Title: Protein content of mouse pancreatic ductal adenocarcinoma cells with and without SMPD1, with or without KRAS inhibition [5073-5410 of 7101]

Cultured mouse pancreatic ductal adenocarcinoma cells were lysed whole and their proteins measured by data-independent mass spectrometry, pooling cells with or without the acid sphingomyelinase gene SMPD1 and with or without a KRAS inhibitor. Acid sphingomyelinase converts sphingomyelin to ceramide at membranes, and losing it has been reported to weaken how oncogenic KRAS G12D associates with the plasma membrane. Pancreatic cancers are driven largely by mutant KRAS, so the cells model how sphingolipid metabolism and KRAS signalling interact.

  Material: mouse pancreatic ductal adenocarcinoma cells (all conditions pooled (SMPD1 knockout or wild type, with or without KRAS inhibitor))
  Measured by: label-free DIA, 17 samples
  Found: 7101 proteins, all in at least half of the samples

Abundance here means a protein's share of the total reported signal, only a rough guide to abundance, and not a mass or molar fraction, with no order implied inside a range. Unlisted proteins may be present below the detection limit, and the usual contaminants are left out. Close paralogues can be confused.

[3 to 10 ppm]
1110059E24Rik (Isoform of Q9CQ90, RIKEN cDNA 1110059E24 gene) [J3QNR9]; Aasdhppt (L-aminoadipate-semialdehyde dehydrogenase-phosphopantetheinyl transferase) [Q9CQF6]; Abcb6 (ATP-binding cassette sub-family B member 6) [Q9DC29]; Abhd16a (Phosphatidylserine lipase ABHD16A) [Q9Z1Q2]; Actr5 (Actin-related protein 5) [Q80US4]; Acvr1 (Activin receptor type-1) [P37172]; Add2 (Beta-adducin) [Q9QYB8]; Agl (Glycogen debranching enzyme) [F8VPN4]; Akap10 (A-kinase anchor protein 10, mitochondrial) [O88845]; Akt2 (RAC-beta serine/threonine-protein kinase) [Q60823]; Aldh5a1 (Succinate-semialdehyde dehydrogenase, mitochondrial) [Q8BWF0]; Als2cl (Isoform of Q60I26, ALS2 C-terminal like) [A0A0R4J1X4].
Anapc16 (Anaphase-promoting complex subunit 16) [Q9CPV2]; Ankrd10 (Ankyrin repeat domain-containing protein 10) [Q99LW0]; Anks1 (Isoform of P59672, Ankyrin repeat and SAM domain containing 1) [A0A3B2W4H6]; Anks1a (Ankyrin repeat and SAM domain-containing protein 1A) [P59672]; Ankzf1 (tRNA endonuclease ANKZF1) [Q80UU1]; Ap3s2 (AP-3 complex subunit sigma-2) [Q8BSZ2]; Apaf1 (Apoptotic protease-activating factor 1) [O88879]; Arhgap10 (Rho GTPase-activating protein 10) [Q6Y5D8]; Arhgef10l (Rho guanine nucleotide exchange factor 10-like protein) [A2AWP8]; Arhgef28 (Rho guanine nucleotide exchange factor 28) [P97433]; Arih2 (E3 ubiquitin-protein ligase ARIH2) [Q9Z1K6]; Arrb1 (Beta-arrestin-1) [Q8BWG8].
Ate1 (Arginyl-tRNA--protein transferase 1) [Q9Z2A5]; Atf7ip (Activating transcription factor 7-interacting protein 1) [Q7TT18]; Atrn (Attractin) [Q9WU60]; Bag4 (BAG family molecular chaperone regulator 4) [Q8CI61]; Baz1a (Isoform of O88379, Bromodomain adjacent to zinc finger domain 1A) [G3UWZ0]; Bbx (HMG box transcription factor BBX) [Q8VBW5]; Bcl2l11 (Bcl-2-like protein 11) [O54918]; Bin3 (Bridging integrator 3) [Q9JI08]; Bmp2k (BMP-2-inducible protein kinase) [Q91Z96]; Brd1 (Bromodomain-containing protein 1) [G5E8P1]; Btg1 (Protein BTG1) [P62325]; Calml4 (Calmodulin-like protein 4) [Q91WQ9].
Camk2g (Calcium/calmodulin-dependent protein kinase type II subunit gamma) [Q923T9]; Card10 (Isoform of P58660, Caspase recruitment domain family, member 10) [E9PUV9]; Cars2 (Probable cysteine--tRNA ligase, mitochondrial) [Q8BYM8]; Cby1 (Protein chibby homolog 1) [Q9D1C2]; Ccdc134 (Coiled-coil domain-containing protein 134) [Q8C7V8]; Ccdc91 (Coiled-coil domain-containing protein 91) [Q9D8L5]; Ccnh (Cyclin-H) [Q61458]; Cdca3 (Cell division cycle-associated protein 3) [Q99M54]; Cdk17 (Cyclin-dependent kinase 17) [Q8K0D0]; Cdyl (Chromodomain Y-like protein) [Q9WTK2]; Chek2 (Serine/threonine-protein kinase Chk2) [Q9Z265]; Chm (Rab proteins geranylgeranyltransferase component A 1) [Q9QXG2].
Ciao2a (Cytosolic iron-sulfur assembly component 2A) [Q9DCL2]; Ciao3 (Cytosolic iron-sulfur assembly component 3) [Q7TMW6]; Ciz1 (Isoform of Q8VEH2, CDKN1A interacting zinc finger protein 1) [A2AN61]; Clip2 (CAP-Gly domain-containing linker protein 2) [Q9Z0H8]; Cmc4 (Cx9C motif-containing protein 4) [Q61908]; Cnot8 (CCR4-NOT transcription complex subunit 8) [Q9D8X5]; Cog2 (Conserved oligomeric Golgi complex subunit 2) [Q921L5]; Cog3 (Isoform of Q8CI04, Conserved oligomeric Golgi complex subunit 3) [E9QL65]; Coq7 (NADPH-dependent 3-demethoxyubiquinone 3-hydroxylase, mitochondrial) [P97478]; Crtap (Cartilage-associated protein) [Q9CYD3]; Ctdspl2 (CTD small phosphatase-like protein 2) [Q8BG15]; Ctu1 (Cytoplasmic tRNA 2-thiolation protein 1) [Q99J10].
Cx3cl1 (Fractalkine) [O35188]; Cyth1 (Cytohesin-1) [Q9QX11]; Daglb (Diacylglycerol lipase-beta) [Q91WC9]; Ddx51 (ATP-dependent RNA helicase DDX51) [Q6P9R1]; Ddx54 (ATP-dependent RNA helicase DDX54) [Q8K4L0]; Dennd11 (DENN domain-containing protein 11) [Q3UHG7]; Dera (Deoxyribose-phosphate aldolase) [Q91YP3]; Dgcr2 (Isoform of P98154, DiGeorge syndrome critical region gene 2) [E9Q548]; Dhps (Deoxyhypusine synthase) [Q3TXU5]; Dhx33 (ATP-dependent RNA helicase DHX33) [Q80VY9]; Dhx8 (ATP-dependent RNA helicase DHX8) [A2A4P0]; Dis3l2 (DIS3-like exonuclease 2) [Q8CI75].
Dlgap5 (Isoform of Q8K4R9, DLG associated protein 5) [A0A0R4J0G7]; Dnajb2 (DnaJ homolog subfamily B member 2) [Q9QYI5]; Dnajc17 (DnaJ homolog subfamily C member 17) [Q91WT4]; Dph6 (Diphthine--ammonia ligase) [Q9CQ28]; Dusp19 (Isoform of Q8K4T5, Dual specificity phosphatase 19) [Q99N12]; Dyrk1a (Dual specificity tyrosine-phosphorylation-regulated kinase 1A) [Q61214]; Ecd (Protein ecdysoneless homolog) [Q9CS74]; Eepd1 (Endonuclease/exonuclease/phosphatase family domain-containing protein 1) [Q3TGW2]; Eif2d (Eukaryotic translation initiation factor 2D) [Q61211]; Emc6 (ER membrane protein complex subunit 6) [Q9CQW0]; Ercc1 (DNA excision repair protein ERCC-1) [P07903]; Erf (ETS domain-containing transcription factor ERF) [P70459].
Eri3 (ERI1 exoribonuclease 3) [Q8C460]; Exoc2 (Exocyst complex component 2) [Q9D4H1]; Exoc6b (Exocyst complex component 6B) [A6H5Z3]; F2r (Proteinase-activated receptor 1) [P30558]; Fam120c (Constitutive coactivator of PPAR-gamma-like protein 2) [Q8C3F2]; Fam133b (Protein FAM133B) [Q9CVI2]; Farp2 (FERM, ARHGEF and pleckstrin domain-containing protein 2) [Q91VS8]; Fbxo38 (F-box only protein 38) [Q8BMI0]; Fbxo4 (F-box only protein 4) [Q8CHQ0]; Fbxo7 (F-box only protein 7) [Q3U7U3]; Fibp (Acidic fibroblast growth factor intracellular-binding protein) [Q9JI19]; Foxk2 (Forkhead box protein K2) [Q3UCQ1].
Fv1 (Friend virus susceptibility protein 1) [P70213]; Fzd2 (Frizzled-2) [Q9JIP6]; Gata4 (Transcription factor GATA-4) [Q08369]; Gda (Guanine deaminase) [Q9R111]; Gemin8 (Gem-associated protein 8) [Q8BHE1]; Gfm2 (Ribosome-releasing factor 2, mitochondrial) [Q8R2Q4]; Ggcx (Vitamin K-dependent gamma-carboxylase) [Q9QYC7]; Gins4 (DNA replication complex GINS protein SLD5) [Q99LZ3]; Gle1 (mRNA export factor GLE1) [Q8R322]; Gm45062 (Isoform of E0CX23, UMAP1-MVP12 associated (UMA) domain containing 1) [E0CXP6]; Gnpat (Dihydroxyacetone phosphate acyltransferase) [P98192]; Gpc1 (Glypican-1) [Q9QZF2].
Gpm6b (Neuronal membrane glycoprotein M6-b) [P35803]; Gpn1 (GPN-loop GTPase 1) [Q8VCE2]; Grk6 (G protein-coupled receptor kinase 6) [O70293]; Gsdme (Gasdermin-E) [Q9Z2D3]; Gstm2 (Glutathione S-transferase Mu 2) [P15626]; Gstt1 (Glutathione S-transferase theta-1) [Q64471]; Gstt3 (Glutathione S-transferase theta-3) [Q99L20]; Gtf2h4 (General transcription factor IIH subunit 4) [O70422]; Gtf3a (Transcription factor IIIA) [Q8VHT7]; Gtf3c5 (General transcription factor 3C polypeptide 5) [Q8R2T8]; Haus1 (HAUS augmin-like complex subunit 1) [Q8BHX1]; Haus8 (HAUS augmin-like complex subunit 8) [Q99L00].
Hbs1l (HBS1-like protein) [Q69ZS7]; Hdhd5 (Haloacid dehalogenase-like hydrolase domain-containing 5) [Q91WM2]; Heatr5b (HEAT repeat-containing protein 5B) [Q8C547]; Helb (DNA helicase B) [Q6NVF4]; Hmces (Abasic site processing protein HMCES) [Q8R1M0]; Hmgcr (3-hydroxy-3-methylglutaryl-coenzyme A reductase) [Q01237]; Hnf1a (Hepatocyte nuclear factor 1-alpha) [P22361]; Ids (Iduronate 2-sulfatase) [Q08890]; Ifi204 (Interferon-activable protein 204) [P0DOV2]; Ints11 (Integrator complex subunit 11) [Q9CWS4]; Ints2 (Integrator complex subunit 2) [Q80UK8]; Iqsec1 (Isoform of Q8R0S2, IQ motif and Sec7 domain 1) [A0A1D5RM83].
Isca1 (Iron-sulfur cluster assembly 1 homolog, mitochondrial) [Q9D924]; Isoc1 (Isochorismatase domain-containing protein 1) [Q91V64]; Itfg1 (T-cell immunomodulatory protein) [Q99KW9]; Itpk1 (Inositol-tetrakisphosphate 1-kinase) [Q8BYN3]; Itpr1 (Inositol 1,4,5-trisphosphate-gated calcium channel ITPR1) [P11881]; Kbtbd2 (Kelch repeat and BTB domain-containing protein 2) [G3X9X1]; Kdm5c (Lysine-specific demethylase 5C) [P41230]; Kidins220 (Isoform of E9Q9B7, Kinase D-interacting substrate 220) [E9Q9B7]; Kif13b (Kinesin family member 13B) [A0A286YCV9]; Klc3 (Kinesin light chain 3) [Q91W40]; Klhl11 (Kelch-like protein 11) [Q8CE33]; Leng1 (Leukocyte receptor cluster member 1 homolog) [Q9DB98].
Lpcat4 (Lysophospholipid acyltransferase LPCAT4) [Q6NVG1]; Lrch3 (DISP complex protein LRCH3) [Q8BVU0]; Lrp6 (Isoform of O88572, Low-density lipoprotein receptor-related protein) [A0A0R4J0A9]; Lrrc8d (Volume-regulated anion channel subunit LRRC8D) [Q8BGR2]; Lzts2 (Leucine zipper putative tumor suppressor 2) [Q91YU6]; Mad2l1bp (MAD2L1-binding protein) [Q9DCX1]; Maea (E3 ubiquitin-protein transferase MAEA) [Q4VC33]; Maged2 (MAGE family member D2) [Q9ER67]; Map4k3 (Mitogen-activated protein kinase kinase kinase kinase 3) [Q99JP0]; Mboat1 (Membrane-bound glycerophospholipid O-acyltransferase 1) [Q8BH98]; Med12 (Mediator of RNA polymerase II transcription subunit 12) [A2AGH6]; Med17 (Mediator of RNA polymerase II transcription subunit 17) [Q8VCD5].
Med23 (Mediator of RNA polymerase II transcription subunit 23) [Q80YQ2]; Med24 (Mediator of RNA polymerase II transcription subunit 24) [Q99K74]; Med6 (Mediator of RNA polymerase II transcription subunit 6) [Q921D4]; Mettl2 (tRNA N(3)-cytidine methyltransferase METTL2) [Q8BMK1]; Mettl3 (Isoform of Q8C3P7, Methyltransferase like 3) [A0A0R4J041]; Mfn2 (Mitofusin-2) [Q80U63]; Mib1 (E3 ubiquitin-protein ligase MIB1) [Q80SY4]; Micu2 (Calcium uptake protein 2, mitochondrial) [Q8CD10]; Mlph (Isoform of Q91V27, Melanophilin) [A0A0R4J075]; Mmgt1 (ER membrane protein complex subunit 5) [Q8K273]; Mnd1 (Meiotic nuclear division protein 1 homolog) [Q8K396]; Morf4l1 (Mortality factor 4-like protein 1) [P60762].
Mtg1 (Mitochondrial ribosome-associated GTPase 1) [Q8R2R6]; Mtnd5 (NADH-ubiquinone oxidoreductase chain 5) [P03921]; N4bp2l2 (NEDD4-binding protein 2-like 2) [Q8JZS6]; Naa40 (N-alpha-acetyltransferase 40) [Q8VE10]; Nadsyn1 (Glutamine-dependent NAD(+) synthetase) [Q711T7]; Ncoa6 (Isoform of Q9JL19, Nuclear receptor coactivator 6) [Q5XJV5]; Nedd1 (Protein NEDD1) [P33215]; Nelfcd (Negative elongation factor D) [Q922L6]; Nemp1 (Nuclear envelope integral membrane protein 1) [Q6ZQE4]; Nf1 (Neurofibromin) [Q04690]; Nme3 (Nucleoside diphosphate kinase 3) [Q9WV85]; Nme7 (Nucleoside diphosphate kinase homolog 7) [Q9QXL8].
Noa1 (Nitric oxide-associated protein 1) [Q9JJG9]; Noc3l (Nucleolar complex protein 3 homolog) [Q8VI84]; Nop9 (Nucleolar protein 9) [Q8BMC4]; Nos1ap (Carboxyl-terminal PDZ ligand of neuronal nitric oxide synthase protein) [Q9D3A8]; Nrm (Nurim) [Q8VC65]; Nudt8 (Mitochondrial coenzyme A diphosphatase NUDT8) [Q9CR24]; Numbl (Numb-like protein) [O08919]; Nup210 (Nuclear pore membrane glycoprotein 210) [Q9QY81]; Oard1 (ADP-ribose glycohydrolase OARD1) [Q8R5F3]; Ocrl (Inositol polyphosphate 5-phosphatase OCRL) [Q6NVF0]; Orc4 (Origin recognition complex subunit 4) [O88708]; Ormdl1 (ORM1-like protein 1) [Q921I0].
Oxsm (3-oxoacyl-[acyl-carrier-protein] synthase, mitochondrial) [Q9D404]; Pabir1 (P2R1A-PPP2R2A-interacting phosphatase regulator 1) [Q9DB52]; Parp4 (Protein mono-ADP-ribosyltransferase PARP4) [E9PYK3]; Pccb (Propionyl-CoA carboxylase beta chain, mitochondrial) [Q99MN9]; Pcnx3 (Pecanex-like protein 3) [Q8VI59]; Pde3b (cGMP-inhibited 3',5'-cyclic phosphodiesterase 3B) [Q61409]; Pde4dip (Myomegalin) [Q80YT7]; Pdpr (Pyruvate dehydrogenase phosphatase regulatory subunit, mitochondrial) [Q7TSQ8]; Peak1 (Inactive tyrosine-protein kinase PEAK1) [Q69Z38]; Pelo (Protein pelota homolog) [Q80X73]; Phc3 (Polyhomeotic-like protein 3) [Q8CHP6]; Pigg (GPI ethanolamine phosphate transferase 2) [D3Z3Y1].
Pigu (GPI-anchor transamidase component PIGU) [Q8K358]; Pik3c3 (Phosphatidylinositol 3-kinase catalytic subunit type 3) [Q6PF93]; Pikfyve (1-phosphatidylinositol 3-phosphate 5-kinase) [Q9Z1T6]; Pja1 (E3 ubiquitin-protein ligase Praja-1) [O55176]; Plcl2 (Inactive phospholipase C-like protein 2) [Q8K394]; Pld1 (Phospholipase D1) [Q9Z280]; Plekha2 (Pleckstrin homology domain-containing family A member 2) [Q9ERS5]; Plpp6 (Polyisoprenoid diphosphate/phosphate phosphohydrolase PLPP6) [Q9D4F2]; Pnpla8 (Calcium-independent phospholipase A2-gamma) [Q8K1N1]; Polr2m (DNA-directed RNA polymerase II subunit GRINL1A) [Q6P6I6]; Polr3k (DNA-directed RNA polymerase III subunit RPC10) [Q9CQZ7]; Ppp3cb (Serine/threonine-protein phosphatase 2B catalytic subunit beta isoform) [P48453].
Prc1 (Isoform of Q99K43, Protein regulator of cytokinesis 1) [G3UWQ7]; Prkag2 (5'-AMP-activated protein kinase subunit gamma-2) [Q91WG5]; Prnp (Major prion protein) [P04925]; Ptpn2 (Tyrosine-protein phosphatase non-receptor type 2) [Q06180]; Pts (6-pyruvoyl tetrahydrobiopterin synthase) [Q9R1Z7]; Pusl1 (tRNA pseudouridine synthase-like 1) [A2ADA5]; Q5EBG8 (Uncharacterized protein C1orf50 homolog); Q8C5K5 (Uncharacterized protein CXorf38 homolog); Q8K039 (Uncharacterized protein KIAA1143 homolog); Q8WUR0 (Protein C19orf12 homolog); Q922M7 (Ashwin); Rab38 (Ras-related protein Rab-38) [Q8QZZ8].
Rab3ip (Isoform of Q68EF0, RAB3A interacting protein) [A0A1W2P7K6]; Raf1 (RAF proto-oncogene serine/threonine-protein kinase) [Q99N57]; Rap1gap (Rap1 GTPase-activating protein 1) [A2ALS5]; Raph1 (Ras association (RalGDS/AF-6) and pleckstrin homology domains 1) [F2Z3U3]; Rasa1 (RAS p21 protein activator 1) [E9PYG6]; Rb1cc1 (RB1-inducible coiled-coil protein 1) [Q9ESK9]; Rbm19 (Probable RNA-binding protein 19) [Q8R3C6]; Rbm38 (RNA-binding protein 38) [Q62176]; Rchy1 (RING finger and CHY zinc finger domain-containing protein 1) [Q9CR50]; Rdh14 (Retinol dehydrogenase 14) [Q9ERI6]; Reep3 (Receptor expression-enhancing protein 3) [Q99KK1]; Retreg3 (Reticulophagy regulator 3) [Q9CQV4].
Rgs10 (Regulator of G-protein signaling 10) [Q9CQE5]; Rhbdl2 (Rhomboid-related protein 2) [A2AGA4]; Ric8b (Chaperone Ric-8B) [Q80XE1]; Riok2 (Serine/threonine-protein kinase RIO2) [Q9CQS5]; Rlim (E3 ubiquitin-protein ligase RLIM) [Q9WTV7]; Rnf149 (E3 ubiquitin-protein ligase RNF149) [Q3U2C5]; Rreb1 (Ras-responsive element-binding protein 1) [Q3UH06]; Rsbn1 (Lysine-specific demethylase 9) [Q80T69]; Runx1 (Isoform of Q03347, Runt-related transcription factor) [G3UWD2]; Rxrb (Retinoic acid receptor RXR-beta) [P28704]; Sacs (Isoform of Q9JLC8, Sacsin) [E9QNY8]; Samd1 (Sterile alpha motif domain-containing protein 1) [D3YXK1].
Sars2 (Serine--tRNA ligase, mitochondrial) [Q9JJL8]; Sc5d (Lathosterol oxidase) [O88822]; Sergef (Secretion-regulating guanine nucleotide exchange factor) [Q80YD6]; Serhl (Serine hydrolase-like protein) [Q9EPB5]; Serpine1 (Isoform of P22777, Serine (or cysteine) peptidase inhibitor, clade E, member 1) [G5E899]; Sestd1 (SEC14 domain and spectrin repeat-containing protein 1) [Q80UK0]; Sharpin (Sharpin) [Q91WA6]; Shroom4 (Protein Shroom4) [Q1W617]; Sidt2 (SID1 transmembrane family member 2) [Q8CIF6]; Slc19a1 (Reduced folate transporter) [P41438]; Slc23a2 (Solute carrier family 23 member 2) [Q9EPR4]; Slc27a1 (Long-chain fatty acid transport protein 1) [Q60714].
Slc38a7 (Sodium-coupled neutral amino acid transporter 7) [Q8BWH0]; Smap2 (Stromal membrane-associated protein 2) [Q7TN29]; Smarca1 (SWI/SNF-related matrix-associated actin-dependent regulator of chromatin subfamily A member 1) [Q6PGB8]; Smc5 (Structural maintenance of chromosomes protein 5) [Q8CG46]; Smg9 (Nonsense-mediated mRNA decay factor SMG9) [Q9DB90]; Smpd3 (Sphingomyelin phosphodiesterase 3) [Q9JJY3]; Smtnl2 (Smoothelin-like protein 2) [Q8CI12]; Smyd2 (N-lysine methyltransferase SMYD2) [Q8R5A0]; Soat2 (Sterol O-acyltransferase 2) [O88908]; Sord (Sorbitol dehydrogenase) [Q64442]; Spast (Spastin) [Q9QYY8]; Spats2l (SPATS2-like protein) [Q91WJ7].
Srfbp1 (Serum response factor-binding protein 1) [Q9CZ91]; Ssna1 (Microtubule nucleation factor SSNA1) [Q9JJ94]; Ston2 (Stonin-2) [Q8BZ60]; Sult1d1 (Sulfotransferase 1 family member D1) [Q3UZZ6]; Synj1 (Isoform of Q8CHC4, phosphoinositide 5-phosphatase) [D3Z656]; Synpo (Isoform of Q8CC35, Synaptopodin) [E9Q3E2]; Tada3 (Transcriptional adapter 3) [Q8R0L9]; Tbc1d10a (TBC1 domain family member 10A) [P58802]; Tbc1d31 (TBC1 domain family member 31) [Q6NXY1]; Tbp (TATA-box-binding protein) [P29037]; Tenm4 (Teneurin-4) [Q3UHK6]; Tex30 (Testis-expressed protein 30) [Q3TUU5].
Tgif1 (Homeobox protein TGIF1) [P70284]; Tha1 (L-threonine aldolase) [Q6XPS7]; Tk1 (Thymidine kinase, cytosolic) [P04184]; Tle5 (TLE family member 5) [P63002]; Tm7sf3 (Transmembrane 7 superfamily member 3) [Q9CRG1]; Tmem104 (Transmembrane protein 104) [Q3TB48]; Tmem120a (Transmembrane protein 120A) [Q8C1E7]; Tmem259 (Membralin) [Q8CIV2]; Tmem87b (Transmembrane protein 87B) [Q8BKU8]; Tnrc6c (Trinucleotide repeat-containing gene 6C protein) [Q3UHC0]; Tns4 (Tensin-4) [Q8BZ33]; Tp53bp2 (Apoptosis-stimulating of p53 protein 2) [Q8CG79].
Tprkb (EKC/KEOPS complex subunit Tprkb) [Q8QZZ7]; Trappc11 (Trafficking protein particle complex subunit 11) [B2RXC1]; Trappc12 (Trafficking protein particle complex subunit 12) [Q8K2L8]; Trappc2 (Trafficking protein particle complex subunit 2) [Q9CQP2]; Trappc4 (Trafficking protein particle complex subunit 4) [Q9ES56]; Trappc6b (Trafficking protein particle complex subunit 6B) [Q9D289]; Trim2 (Tripartite motif-containing protein 2) [Q9ESN6]; Trim26 (Tripartite motif-containing protein 26) [Q99PN3]; Trim44 (Isoform of Q9QXA7, Tripartite motif-containing 44) [Q4KMS1]; Trmt1l (tRNA (guanine(27)-N(2))-dimethyltransferase) [A2RSY6]; Trnau1ap (tRNA selenocysteine 1-associated protein 1) [Q80VC6]; Trub1 (Pseudouridylate synthase TRUB1) [Q8C0D0].
Ttc13 (Tetratricopeptide repeat domain 13) [A0A1L1SSC7]; Ube2e3 (Ubiquitin-conjugating enzyme E2 E3) [P52483]; Ube2t (Ubiquitin-conjugating enzyme E2 T) [Q9CQ37]; Ubr7 (Putative E3 ubiquitin-protein ligase UBR7) [Q8BU04]; Uck1 (Uridine-cytidine kinase 1) [P52623]; Unc13b (Isoform of Q9Z1N9, Unc-13 homolog B) [A0A140LJ69]; Uqcc5 (Ubiquinol-cytochrome c reductase complex assembly factor 5) [Q8C1Q6]; Usp25 (Ubiquitin carboxyl-terminal hydrolase 25) [P57080]; Usp32 (Ubiquitin carboxyl-terminal hydrolase 32) [F8VPZ3]; Usp34 (Ubiquitin carboxyl-terminal hydrolase 34) [Q6ZQ93]; Usp46 (Ubiquitin carboxyl-terminal hydrolase 46) [P62069]; Utp23 (rRNA-processing protein UTP23 homolog) [Q9CX11].
Vps33b (Vacuolar protein sorting-associated protein 33B) [P59016]; Vps37a (Vacuolar protein sorting-associated protein 37A) [Q8CHS8]; Vps50 (Syndetin) [Q8CI71]; Vwa5a (von Willebrand factor A domain-containing protein 5A) [Q99KC8]; Wdr89 (WD repeat-containing protein 89) [Q9D0R9]; Wdr91 (WD repeat-containing protein 91) [Q7TMQ7]; Zfand3 (AN1-type zinc finger protein 3) [Q497H0]; Zfp91 (E3 ubiquitin-protein ligase ZFP91) [Q62511]; Zfx (Zinc finger X-chromosomal protein) [P17012]; Zmat5 (Zinc finger matrin-type protein 5) [Q9CQR5]; Znf219 (Zinc finger protein 219) [Q6IQX8]; Znf280c (Zinc finger protein 280C) [Q6P3Y5].
Znf48 (Zinc finger protein 48) [Q3US17]; Znfx1 (NFX1-type zinc finger-containing protein 1) [Q8R151].